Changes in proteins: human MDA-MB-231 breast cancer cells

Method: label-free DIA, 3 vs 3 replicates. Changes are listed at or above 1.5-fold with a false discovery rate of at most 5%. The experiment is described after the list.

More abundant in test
- GAS6 [Q14393]  9.5x, 3/3 agree
- F2RL3 [Q96RI0]  5.1x, 3/3 agree
- SPRY2 [O43597]  3.6x, 3/3 agree
- HMGA2 [P52926]  3.5x, 3/3 agree
- LEPROT [O15243]  3.5x, 3/3 agree
- ADAMTS15 [Q8TE58]  3.2x, 3/3 agree
- C9JQL5, Putative dispanin subfamily A member 2d  3.2x, 3/3 agree
- TNFRSF10D [Q9UBN6]  3.2x, 3/3 agree
- C1GALT1C1 [Q96EU7]  3x, 3/3 agree
- NDFIP2 [Q9NV92]  2.9x, 3/3 agree
- YOD1 [Q5VVQ6]  2.9x, 3/3 agree
- TMEM248 [Q9NWD8]  2.9x, 3/3 agree
- SLC39A1 [Q9NY26]  2.9x, 3/3 agree
- LAPTM5 [Q13571]  2.8x, 3/3 agree
- IFITM3 [Q01628]  2.8x, 3/3 agree
- NOTCH2 [Q04721]  2.7x, 3/3 agree
- PCDHGB2 [Q9Y5G2]  2.7x, 3/3 agree
- UGCG [Q16739]  2.7x, 3/3 agree
- MMP14 [P50281]  2.7x, 3/3 agree
- TIMP2 [P16035]  2.5x, 3/3 agree
- KCT2 [Q8NC54]  2.5x, 3/3 agree
- TMEM184B [Q9Y519]  2.5x, 3/3 agree
- SLC2A3 [P11169]  2.5x, 3/3 agree
- NDFIP1 [Q9BT67]  2.5x, 3/3 agree
- NOTCH1 [P46531]  2.5x, 3/3 agree
- CD99L2 [Q8TCZ2]  2.4x, 3/3 agree
- TGFBR2 [P37173]  2.4x, 3/3 agree
- INTS9 [Q9NV88]  2.4x, 3/3 agree
- LRP5 [O75197]  2.4x, 3/3 agree
- TMEM127 [O75204]  2.4x, 3/3 agree
- GUK1 [Q16774]  2.4x, 3/3 agree
- SLC35G2 [Q8TBE7]  2.4x, 3/3 agree
- PMEPA1 [Q969W9]  2.4x, 3/3 agree
- ITM2C [Q9NQX7]  2.4x, 3/3 agree
- TMEM59 [Q9BXS4]  2.3x, 3/3 agree
- NBR1 [Q14596]  2.3x, 3/3 agree
- ZDHHC12 [Q96GR4]  2.3x, 3/3 agree
- TIMP3 [P35625]  2.2x, 3/3 agree
- LRP10 [Q7Z4F1]  2.2x, 3/3 agree
- MFSD8 [Q8NHS3]  2.2x, 3/3 agree
- AREG [P15514]  2.2x, 3/3 agree
- KCNN4 [O15554]  2.2x, 3/3 agree
- SLC15A3 [Q8IY34]  2.2x, 3/3 agree
- SMURF2 [Q9HAU4]  2.2x, 3/3 agree
- ITM2B [Q9Y287]  2.2x, 3/3 agree
- ADGRG1 [Q9Y653]  2.1x, 3/3 agree
- LTBR [P36941]  2.1x, 3/3 agree
- LAPTM4A [Q15012]  2.1x, 3/3 agree
- TNFRSF21 [O75509]  2.1x, 3/3 agree
- MFSD5 [Q6N075]  2.1x, 3/3 agree
- CCNT2 [O60583]  2.1x, 3/3 agree
- MRS2 [Q9HD23]  2x, 3/3 agree
- CCN1 [O00622]  2x, 3/3 agree
- GINM1 [Q9NU53]  2x, 3/3 agree
- TAX1BP1 [Q86VP1]  2x, 3/3 agree
- L1CAM [P32004]  2x, 3/3 agree
- NCOA4 [Q13772]  2x, 3/3 agree
- SPINT2 [O43291]  2x, 3/3 agree
- RNF149 [Q8NC42]  2x, 3/3 agree
- POTEI [P0CG38]  2x, 3/3 agree
- ABHD14A [Q9BUJ0]  2x, 3/3 agree
- SIRT2 [Q8IXJ6]  2x, 3/3 agree
- KEAP1 [Q14145]  2x, 3/3 agree
- ZDHHC20 [Q5W0Z9]  2x, 3/3 agree
- IFNGR1 [P15260]  2x, 3/3 agree
- SERPINE1 [P05121]  2x, 3/3 agree
- SLC6A6 [P31641]  2x, 3/3 agree
- IL6ST [P40189]  1.9x, 3/3 agree
- SLC39A10 [Q9ULF5]  1.9x, 3/3 agree
- CALCOCO2 [Q13137]  1.9x, 3/3 agree
- PTPRF [P10586]  1.9x, 3/3 agree
- PLXND1 [Q9Y4D7]  1.9x, 3/3 agree
- HOOK3 [Q86VS8]  1.9x, 3/3 agree
- SERINC3 [Q13530]  1.9x, 3/3 agree
- SNX17 [Q15036]  1.9x, 3/3 agree
- TSPAN14 [Q8NG11]  1.9x, 3/3 agree
- SMARCA1 [P28370]  1.9x, 3/3 agree
- KDELR2 [P33947]  1.8x, 3/3 agree
- TUBA8 [Q9NY65]  1.8x, 3/3 agree
- TYSND1 [Q2T9J0]  1.8x, 3/3 agree
- TGFBI [Q15582]  1.8x, 3/3 agree
- SMPD1 [P17405]  1.8x, 3/3 agree
- SYNGR2 [O43760]  1.8x, 3/3 agree
- PMS2P11 [Q13670]  1.8x, 3/3 agree
- ROR1 [Q01973]  1.8x, 3/3 agree
- MAP1LC3B2 [A6NCE7]  1.8x, 3/3 agree
- SNX12 [Q9UMY4]  1.8x, 3/3 agree
- PI4K2B [Q8TCG2]  1.8x, 3/3 agree
- TGFBR1 [P36897]  1.8x, 3/3 agree
- FAT1 [Q14517]  1.8x, 3/3 agree
- CYP1B1 [Q16678]  1.8x, 3/3 agree
- AJUBA [Q96IF1]  1.8x, 3/3 agree
- BMPR1A [P36894]  1.8x, 3/3 agree
- ANKLE2 [Q86XL3]  1.7x, 3/3 agree
- SERINC1 [Q9NRX5]  1.7x, 3/3 agree
- CEP250 [Q9BV73]  1.7x, 3/3 agree
- EDIL3 [O43854]  1.7x, 3/3 agree
- STX6 [O43752]  1.7x, 3/3 agree
- DAG1 [Q14118]  1.7x, 3/3 agree
- OAS2 [P29728]  1.7x, 3/3 agree
- DCBLD2 [Q96PD2]  1.7x, 3/3 agree
- EPHB4 [P54760]  1.7x, 3/3 agree
- AHNAK2 [Q8IVF2]  1.7x, 3/3 agree
- CLDN4 [O14493]  1.7x, 3/3 agree
- OCC1 [Q8TAD7]  1.7x, 3/3 agree
- TGFB1 [P01137]  1.7x, 3/3 agree
- CYB561 [P49447]  1.7x, 3/3 agree
- MYD88 [Q99836]  1.7x, 3/3 agree
- ESAM [Q96AP7]  1.7x, 3/3 agree
- SYPL1 [Q16563]  1.7x, 3/3 agree
- STARD3NL [O95772]  1.7x, 3/3 agree
- WDR47 [O94967]  1.7x, 3/3 agree
- CEMIP2 [Q9UHN6]  1.7x, 3/3 agree
- PEA15 [Q15121]  1.7x, 3/3 agree
- POM121C [A8CG34]  1.6x, 3/3 agree
- OPTN [Q96CV9]  1.6x, 3/3 agree
- SLC38A2 [Q96QD8]  1.6x, 3/3 agree
- TNFRSF10B [O14763]  1.6x, 3/3 agree
- JAK1 [P23458]  1.6x, 3/3 agree
- FEM1B [Q9UK73]  1.6x, 3/3 agree
- RAB5B [P61020]  1.6x, 3/3 agree
- SLC12A4 [Q9UP95]  1.6x, 3/3 agree
- CARS2 [Q9HA77]  1.6x, 3/3 agree
- TMEM87A [Q8NBN3]  1.6x, 3/3 agree
- VTI1B [Q9UEU0]  1.6x, 3/3 agree
- TMEM263 [Q8WUH6]  1.6x, 3/3 agree
- CD63 [P08962]  1.6x, 3/3 agree
- CLDN12 [P56749]  1.6x, 3/3 agree
- FTL [P02792]  1.6x, 3/3 agree
- PPP3CC [P48454]  1.6x, 3/3 agree
- MCAM [P43121]  1.6x, 3/3 agree
- TBK1 [Q9UHD2]  1.6x, 3/3 agree
- F2RL1 [P55085]  1.6x, 3/3 agree
- TRAM2 [Q15035]  1.6x, 3/3 agree
- LHFPL2 [Q6ZUX7]  1.6x, 3/3 agree
- AXL [P30530]  1.6x, 3/3 agree
- THBS1 [P07996]  1.6x, 3/3 agree
- SLC27A1 [Q6PCB7]  1.6x, 3/3 agree
- MSMO1 [Q15800]  1.6x, 3/3 agree
- CCDC51 [Q96ER9]  1.6x, 3/3 agree
- TMEM163 [Q8TC26]  1.6x, 3/3 agree
- TMEM245 [Q9H330]  1.6x, 3/3 agree
- TACSTD2 [P09758]  1.5x, 3/3 agree
- STEAP3 [Q658P3]  1.5x, 3/3 agree
- TMEM50A [O95807]  1.5x, 3/3 agree
- SLC4A2 [P04920]  1.5x, 3/3 agree
- TRIM21 [P19474]  1.5x, 3/3 agree
- GABARAP [O95166]  1.5x, 3/3 agree
- BTF3L4 [Q96K17]  1.5x, 3/3 agree
- PTPRJ [Q12913]  1.5x, 3/3 agree
- ADGRE5 [P48960]  1.5x, 3/3 agree
- RMDN1 [Q96DB5]  1.5x, 3/3 agree

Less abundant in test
- PLXNB2 [O15031]  4.8x, 3/3 agree
- RPL36AL [Q969Q0]  4.1x, 3/3 agree
- ATRN [O75882]  3.9x, 2/2 agree
- FANCI [Q9NVI1]  3.9x, 2/2 agree
- MYO19 [Q96H55]  3.5x, 3/3 agree
- PPP4R3B [Q5MIZ7]  3x, 3/3 agree
- ANXA13 [P27216]  2.6x, 3/3 agree
- SCPEP1 [Q9HB40]  2.6x, 3/3 agree
- CTSC [P53634]  2.6x, 3/3 agree
- RPL39 [P62891]  2.5x, 3/3 agree
- IRF2BPL [Q9H1B7]  2.4x, 3/3 agree
- PIGO [Q8TEQ8]  2.4x, 3/3 agree
- OASL [Q15646]  2.3x, 3/3 agree
- CHTF18 [Q8WVB6]  2.3x, 3/3 agree
- U2AF2 [P26368]  2.2x, 3/3 agree
- NEU1 [Q99519]  2.2x, 3/3 agree
- EIF4A2 [Q14240]  2.2x, 3/3 agree
- AGR2 [O95994]  2.2x, 3/3 agree
- TMEM63A [O94886]  2.2x, 3/3 agree
- TXNIP [Q9H3M7]  2.1x, 3/3 agree
- NPC2 [P61916]  2x, 3/3 agree
- ARHGEF7 [Q14155]  2x, 3/3 agree
- PLOD2 [O00469]  2x, 3/3 agree
- RPS29 [P62273]  2x, 3/3 agree
- AARS2 [Q5JTZ9]  2x, 3/3 agree
- GUSB [P08236]  1.9x, 3/3 agree
- PNKP [Q96T60]  1.9x, 3/3 agree
- UPP1 [Q16831]  1.9x, 3/3 agree
- P4HTM [Q9NXG6]  1.9x, 3/3 agree
- PITPNA [Q00169]  1.9x, 3/3 agree
- ISG20 [Q96AZ6]  1.8x, 3/3 agree
- LIPA [P38571]  1.8x, 3/3 agree
- PCNA [P12004]  1.8x, 3/3 agree
- UBA52 [P62987]  1.8x, 3/3 agree
- ENO3 [P13929]  1.8x, 3/3 agree
- MCM2 [P49736]  1.8x, 3/3 agree
- GOPC [Q9HD26]  1.8x, 3/3 agree
- IFRD2 [Q12894]  1.8x, 3/3 agree
- COQ6 [Q9Y2Z9]  1.8x, 3/3 agree
- PDK1 [Q15118]  1.8x, 3/3 agree
- MCM5 [P33992]  1.7x, 3/3 agree
- GGT5 [P36269]  1.7x, 3/3 agree
- UHRF1 [Q96T88]  1.7x, 3/3 agree
- WDR55 [Q9H6Y2]  1.7x, 3/3 agree
- FADS2 [O95864]  1.7x, 3/3 agree
- HLTF [Q14527]  1.7x, 3/3 agree
- MCM6 [Q14566]  1.7x, 3/3 agree
- HGH1 [Q9BTY7]  1.7x, 3/3 agree
- PPP1CA [P62136]  1.7x, 3/3 agree
- MCM4 [P33991]  1.7x, 3/3 agree
- SAMD4B [Q5PRF9]  1.7x, 3/3 agree
- TAF5 [Q15542]  1.7x, 3/3 agree
- U2AF1 [Q01081]  1.7x, 3/3 agree
- JAGN1 [Q8N5M9]  1.7x, 3/3 agree
- BUD23 [O43709]  1.6x, 3/3 agree
- AFAP1 [Q8N556]  1.6x, 3/3 agree
- EMC9 [Q9Y3B6]  1.6x, 3/3 agree
- LUC7L [Q9NQ29]  1.6x, 3/3 agree
- MCM3 [P25205]  1.6x, 3/3 agree
- MCM7 [P33993]  1.6x, 3/3 agree
- DHPS [P49366]  1.6x, 3/3 agree
- SAE1 [Q9UBE0]  1.6x, 3/3 agree
- PLS1 [Q14651]  1.6x, 3/3 agree
- PAXX [Q9BUH6]  1.6x, 3/3 agree
- HELZ2 [Q9BYK8]  1.6x, 3/3 agree
- FKBP11 [Q9NYL4]  1.6x, 3/3 agree
- ATM [Q13315]  1.5x, 3/3 agree
- MELTF [P08582]  1.5x, 3/3 agree
- XPNPEP1 [Q9NQW7]  1.5x, 3/3 agree
- DDX46 [Q7L014]  1.5x, 3/3 agree
- AGO2 [Q9UKV8]  1.5x, 3/3 agree
- ABCC3 [O15438]  1.5x, 3/3 agree
- GPI [P06744]  1.5x, 3/3 agree
- KIF18B [Q86Y91]  1.5x, 3/3 agree
- HNRNPH3 [P31942]  1.5x, 3/3 agree
- GDI2 [P50395]  1.5x, 3/3 agree
- LRRC8C [Q8TDW0]  1.5x, 3/3 agree
- NUP210 [Q8TEM1]  1.5x, 3/3 agree
- THYN1 [Q9P016]  1.5x, 3/3 agree
- PITRM1 [Q5JRX3]  1.5x, 3/3 agree
- OXCT1 [P55809]  1.5x, 3/3 agree
- THAP11 [Q96EK4]  1.5x, 3/3 agree
- RPP40 [O75818]  1.5x, 3/3 agree
- GGCX [P38435]  1.5x, 3/3 agree
- RRP8 [O43159]  1.5x, 3/3 agree
- IFIT2 [P09913]  1.5x, 3/3 agree

The two groups: PLXNB2 siRNA knockdown vs control siRNA, both as clusters. Plexin-B2 (PLXNB2) is a transmembrane semaphorin receptor that this study implicates in the formation of homotypic and heterotypic clusters of circulating breast cancer cells. MDA-MB-231 triple-negative breast cancer cells were transfected with a pool of siRNAs against PLXNB2 or with control siRNA. Both were then kept for 4 hours on non-adhesive poly-HEMA-coated plates, where they aggregate into clusters, before lysis and label-free mass spectrometry.

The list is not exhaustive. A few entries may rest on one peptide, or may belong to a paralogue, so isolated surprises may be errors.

Many of the proteins that rise after knockdown are cell-surface receptors and matrix regulators, including the Notch receptors NOTCH1 and NOTCH2, TGFBR2, LRP5, MMP14 and TIMP2, with GAS6 rising most. Several lysosomal proteins fall, including CTSC, NEU1, GUSB, SCPEP1 and NPC2. The knockdown used a single siRNA pool, so some changes could reflect off-target effects rather than loss of PLXNB2.